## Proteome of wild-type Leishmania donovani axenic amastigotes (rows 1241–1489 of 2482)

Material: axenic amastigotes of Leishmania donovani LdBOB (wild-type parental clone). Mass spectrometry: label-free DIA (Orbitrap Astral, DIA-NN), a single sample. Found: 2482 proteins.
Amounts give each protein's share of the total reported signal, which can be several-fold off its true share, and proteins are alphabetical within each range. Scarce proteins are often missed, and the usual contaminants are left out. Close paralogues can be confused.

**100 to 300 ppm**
Gene	Name
CGC20_14400	Kinesin motor domain family protein
CGC20_19875	G-patch domain family protein
CGC20_22530	Dual specificity phosphatase, catalytic domain family protein
CGC20_2745	ADP-ribosylation factor
CGC20_27670	60S ribosomal protein L18, putative
CGC20_27700	Mitochondrial intermediate peptidase, putative
CGC20_33645	AMMECR1, putative
CGC20_38320	Poly(A) polymerase
CGC20_6660	C2H2 type zinc-finger (2 copies) family protein
CGC21_11545	Integral membrane protein
CGC21_11710	Nucleoporin NSP1-like C-terminal domain-containing protein
CGC21_12470	Eukaryotic translation initiation factor 3 subunit L
CGC21_12740	Uncharacterized protein
CGC21_14155	Non-canonical E2 ubiquitin-conjugating enzyme C-terminal domain-containing protein
CGC21_14940	Casein kinase II subunit beta
CGC21_15625	Rab-GTPase-TBC domain family protein
CGC21_15755	Glycosomal membrane like protein
CGC21_16425	UBA/TS-N domain family protein
CGC21_16975	Uncharacterized protein
CGC21_17285	Primase C terminal 2 (PriCT-2) family protein
CGC21_17675	Beta propeller protein, putative
CGC21_18120	NADH:flavin oxidoreductase / NADH oxidase family protein
CGC21_18425	VTC domain family protein
CGC21_20565	DUF4201 domain-containing protein
CGC21_23050	D-3-phosphoglycerate dehydrogenase-like protein
CGC21_23135	AMP-binding enzyme family protein
CGC21_24585	Eukaryotic translation initiation factor 4 gamma, putative
CGC21_25815	E2 ubiquitin-conjugating enzyme
CGC21_25970	RanBP2-type domain-containing protein
CGC21_26330	Cofilin/tropomyosin-type actin-binding family protein
CGC21_26500	RuvB-like helicase
CGC21_28315	Ankyrin repeats (3 copies) family protein
CGC21_28830	Doublecortin domain-containing protein
CGC21_29485	rRNA biogenesis protein-like protein
CGC21_29980	Putative tRNA (cytidine(32)/guanosine(34)-2'-O)-methyltransferase
CGC21_30810	arginine--tRNA ligase
CGC21_32640	Glutamate 5-kinase
CGC21_33025	Uncharacterized protein
CGC21_33980	Hypothetical_protein_conserved
CGC21_36050	Uncharacterized protein
CGC21_36130	Hypothetical_protein_conserved
CGC21_38015	Pumilio protein 6, putative
CGC21_38495	tRNA-specific adenosine deaminase 1
CGC21_8785	Exonuclease family protein
LDBPK_050080	Rrp15p, putative
LDBPK_060860	Lipin, putative
LDBPK_080130	Uncharacterized protein
LDBPK_100420	Folate/biopterin transporter, putative
LDBPK_101160	MIF4G domain-containing protein
LDBPK_120780	Uncharacterized protein
LDBPK_160420	Uncharacterized protein
LDBPK_160990	Uncharacterized protein
LDBPK_170510	DnaJ_domain_containing_protein_putative/Pfam:PF00 226
LDBPK_190160	Integral membrane protein
LDBPK_190580	Tubulin binding cofactor C, putative
LDBPK_201190	Endo-1,4-beta-xylanase z-like protein
LDBPK_210040	Ring-box protein 1, putative
LDBPK_221350	ATP-dependent DEAD/H RNA helicase, putative
LDBPK_242330	Cobalamin adenosyltransferase, putative
LDBPK_251300	Hypothetical_protein_conserved
LDBPK_251470	Intraflagellar transport protein A1
LDBPK_251630	ER-Golgi trafficking TRAPP I complex 85 kDa subunit family protein
LDBPK_260600	Uncharacterized protein
LDBPK_261210	BRCT domain-containing protein
LDBPK_271970	Ribonucleoside-diphosphate reductase small chain, putative
LDBPK_280240	Glycerol-3-phosphate dehydrogenase
LDBPK_281200	Ubiquitin family, putative
LDBPK_282560	WW domain-containing protein
LDBPK_291310	Uncharacterized protein
LDBPK_301280	NadR/Ttd14 AAA domain-containing protein
LDBPK_301920	Succinyl-coa:3-ketoacid-coenzyme a transferase-like protein
LDBPK_310890	Ras-like small GTPases, putative
LDBPK_320260	Protein kinase domain-containing protein
LDBPK_322150	Cop-coated vesicle membrane protein p24, putative
LDBPK_330230	Uncharacterized protein
LDBPK_332070	Ribosomal protein L37
LDBPK_332240	HIT zinc finger containing protein, putative
LDBPK_340920	C3H1-type domain-containing protein
LDBPK_342380	Uncharacterized protein
LDBPK_351470	Hypothetical_protein_conserved
LDBPK_351630	EF-hand domain-containing protein
LDBPK_360670	DNAJ protein-like protein
LDBPK_362840	Uncharacterized protein
LDBPK_366320	MIF4G domain-containing protein

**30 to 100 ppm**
Gene	Protein
CGC20_0885	Ubiquinol-cytochrome C reductase complex 14kD subunit family protein
CGC20_11210	Alpha/beta hydrolase family protein
CGC20_13750	Protein_transport_protein_SEC13_putative/GeneDB:L mjF.28.0650
CGC20_14365	Membrane- trafficking protein, putative
CGC20_15030	Hypothetical_protein_conserved
CGC20_15725	Tetratricopeptide repeat family protein
CGC20_1580	Homoserine dehydrogenase
CGC20_1595	Uncharacterized protein family (UPF0172), putative
CGC20_1710	Hypothetical_protein_conserved
CGC20_18210	WD_domain_G-beta_repeat/BING4CT_(NUC141)_domain_c ontaining_protein_putative/Pfam:PF00400/Pfam:PF08149
CGC20_19580	Vacuolar protein sorting-associated protein 28 homolog
CGC20_21630	Hypothetical_protein_conserved
CGC20_2185	JAB1/Mov34/MPN/PAD-1 ubiquitin protease family protein
CGC20_21930	Cytochrome c oxidase subunit VI, putative
CGC20_21970	Calcineurin b subunit
CGC20_24800	MIZ/SP-RING zinc finger family protein
CGC20_2495	adenylate kinase
CGC20_25910	Hypothetical_protein
CGC20_27495	3' exoribonuclease family, domain 1 protein
CGC20_28780	Developmentally regulated GTP-binding protein 1, putative
CGC20_30435	Ubiquitin-fold modifier-conjugating enzyme 1
CGC20_31925	Transmembrane protein, putative
CGC20_32315	Integral membrane protein
CGC20_32875	Hypothetical_protein_conserved
CGC20_32970	Glutaredoxin
CGC20_34270	Chaperonin GroL
CGC20_35680	Nucleolar protein 16
CGC20_35985	Mitogen-activated protein kinase, putative
CGC20_37360	Hypothetical_protein_conserved
CGC20_37435	Eukaryotic translation initiation factor eIF2A family protein
CGC20_37600	Acyltransferase family protein
CGC20_37700	VID27 cytoplasmic family protein
CGC20_38610	Elongation of fatty acids protein
CGC20_38955	Glutamate--cysteine ligase
CGC20_39040	Chaperone protein DNAj, putative
CGC20_5165	Prefoldin subunit 3
CGC21_0170	BAR domain-containing protein
CGC21_0755	Endonuclease/Exonuclease/phosphatase family protein
CGC21_11390	Uncharacterized protein
CGC21_11675	Alpha/beta hydrolase family protein
CGC21_11760	Uncharacterized protein
CGC21_12045	DnaJ domain family protein
CGC21_13610	Nuclear pore protein
CGC21_14380	Rieske domain-containing protein
CGC21_14850	Uncharacterized protein
CGC21_14960	Uncharacterized protein
CGC21_15500	Uncharacterized protein
CGC21_15650	CCDC81 HU domain-containing protein
CGC21_15735	Calmodulin-binding family protein
CGC21_16700	Glycerophosphoryl diester phosphodiesterase family protein
CGC21_19055	PCI domain family protein
CGC21_19195	Signal recognition particle subunit SRP72
CGC21_20070	Uncharacterized protein
CGC21_20610	Enriched in surface-labeled proteome protein 16
CGC21_20780	Cytochrome-b5 reductase, putative
CGC21_22260	Uncharacterized protein
CGC21_22380	NOL1/NOP2/sun family protein
CGC21_22470	Zinc transporter, putative
CGC21_22595	CS domain-containing protein
CGC21_23305	Uncharacterized protein
CGC21_24255	Lanosterol synthase, putative
CGC21_25295	Phosphotransferase enzyme family protein
CGC21_26220	Probable eukaryotic initiation factor 4A
CGC21_26920	DNA topoisomerase I
CGC21_27255	ER membrane protein complex subunit 1
CGC21_28075	Uncharacterized protein
CGC21_28205	Carnitine/choline acetyltransferase, putative
CGC21_30430	ICAM-like surface protein
CGC21_30785	Kinetoplast-associated protein-like protein
CGC21_31040	EF-hand domain-containing family member C2
CGC21_33375	Uncharacterized protein
CGC21_34530	Integral membrane protein
CGC21_34655	60S ribosomal protein L32
CGC21_34880	Alkylglycerone-phosphate synthase
CGC21_37190	Hypothetical_protein_conserved
CGC21_4085	Lariat debranching enzyme, C-terminal domain containing protein, putative
CGC21_5805	WD domain, G-beta repeat family protein
CGC21_6240	Peroxisome targeting signal 1 receptor, putative
CGC21_6560	60S ribosomal protein L12, putative
CGC21_7220	Hypothetical_protein_conserved
LDBPK_010620	Rab-GTPase-TBC domain family protein
LDBPK_030330	non-specific serine/threonine protein kinase
LDBPK_030500	RRM domain-containing protein
LDBPK_040480	Uncharacterized protein
LDBPK_040600	Uncharacterized protein
LDBPK_040890	Tetratricopeptide repeat family protein
LDBPK_050180	Dihydrolipoamide acetyltransferase component of pyruvate dehydrogenase complex
LDBPK_050590	RNA helicase
LDBPK_100580	Uncharacterized protein
LDBPK_100680	Flagellar glycoprotein-like protein
LDBPK_110070	Uncharacterized protein
LDBPK_110830	MATH domain-containing protein
LDBPK_110870	Kinesin, putative
LDBPK_130470	WD domain, G-beta repeat family protein
LDBPK_131010	Hypothetical_protein_conserved
LDBPK_140470	Cystathionine beta-lyase-like protein
LDBPK_151030	Ubiquitin-like modifier-activating enzyme 5
LDBPK_151180	Protein kinase, putative
LDBPK_160400	Xrn1 N-terminal domain-containing protein
LDBPK_170480	Uncharacterized protein
LDBPK_171210	Kinesin, putative
LDBPK_171310	MSP (Major sperm protein) domain containing protein, putative
LDBPK_171430	Ubiquitin-like domain-containing protein
LDBPK_180390	Uncharacterized protein
LDBPK_180440	Phosphatidic acid phosphatase, putative
LDBPK_180550	Hypothetical_protein_conserved
LDBPK_180590	RNA binding protein, putative
LDBPK_180760	Zinc-finger of C2H2 type/Zinc-finger double-stranded RNA-binding, putative
LDBPK_181080	Vacuolar protein sorting complex subunit, putative
LDBPK_181440	Guanine nucleotide-binding protein subunit beta-like protein
LDBPK_210880	CCR4-NOT transcription complex subunit 1
LDBPK_212190	60S ribosomal protein L37a
LDBPK_220080	Uncharacterized protein
LDBPK_220980	Uncharacterized protein
LDBPK_221360	Uncharacterized protein
LDBPK_230430	ATP-binding cassette protein subfamily G, member 5, putative
LDBPK_230530	Association with the SNF1 complex (ASC) domain-containing protein
LDBPK_231050	Alcohol dehydrogenase, zinc-containing-like protein
LDBPK_251140	DNAj-like protein
LDBPK_251930	Guanine nucleotide-binding protein subunit beta-like protein
LDBPK_252270	Molybdopterin_guanine_dinucleotide_synthesis_prot ein_B_putative/Pfam:PF03205
LDBPK_260970	MRH domain-containing protein
LDBPK_261510	RNA binding protein, putative
LDBPK_261820	Uncharacterized protein
LDBPK_270260	Flap endonuclease 1
LDBPK_270810	Uncharacterized protein
LDBPK_270970	Uncharacterized protein
LDBPK_271540	BRO1 domain-containing protein
LDBPK_271580	MEX67-like NTF2-like domain-containing protein
LDBPK_272430	Pre-mRNA-processing factor 19
LDBPK_281480	Haloacid dehalogenase-like hydrolase, putative
LDBPK_281540	DNA polymerase kappa
LDBPK_282280	Dynein light chain
LDBPK_290020	FACT complex subunit
LDBPK_291730	Transmembrane 9 superfamily member
LDBPK_292590	Uncharacterized protein
LDBPK_301790	DNAJ domain protein, putative
LDBPK_311850	Amino acid permease
LDBPK_320220	Histone chaperone Rttp106-like, putative
LDBPK_320270	non-specific serine/threonine protein kinase
LDBPK_321420	RNA guanylyltransferase, putative
LDBPK_322120	Uncharacterized protein
LDBPK_330480	Deoxyribodipyrimidine photo-lyase, putative
LDBPK_331070	PSP1 C-terminal domain-containing protein
LDBPK_331130	Hypothetical_protein_conserved
LDBPK_331170	Uncharacterized protein
LDBPK_340320	WD domain, G-beta repeat, putative
LDBPK_340520	Splicing factor ptsr1 interacting protein, putative
LDBPK_340700	Uncharacterized protein
LDBPK_340900	Serine/threonine-protein phosphatase
LDBPK_340910	60S ribosomal protein L13a, putative
LDBPK_341850	Uncharacterized protein
LDBPK_342280	Uncharacterized protein
LDBPK_343110	Cytochrome p450-like protein
LDBPK_350770	Proteasome activator protein pa26, putative
LDBPK_351010	UBX domain-containing protein
LDBPK_351030	non-specific serine/threonine protein kinase
LDBPK_353230	Uncharacterized protein
LDBPK_354220	Elongation factor 1-alpha, putative
LDBPK_361060	Intraflagellar transport protein 122 homolog
LDBPK_361120	DDT domain-containing protein
LDBPK_363630	oxoglutarate dehydrogenase (succinyl-transferring)
LDBPK_364410	Arrestin (Or S-antigen), N-terminal domain family protein
LDBPK_364810	WD domain, G-beta repeat family protein
LDBPK_366200	A distinct subfamily of CDD/CDA-like deaminases protein